# XRE family transcriptional regulator (SCO5337) in Streptomyces coelicolor

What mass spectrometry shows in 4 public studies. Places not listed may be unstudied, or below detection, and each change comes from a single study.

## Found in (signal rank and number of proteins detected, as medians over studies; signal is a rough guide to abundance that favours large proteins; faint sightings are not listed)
cultured cells; #1000 of 1900 (4 studies, 380 to 1300)

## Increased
strain 8H1B vs wild type — Streptomyces coelicolor colonies grown on SFM agar — 1.5× (n=3)
strain 9H1B vs wild type — Streptomyces coelicolor colonies grown on SFM agar — 1.6× (n=3)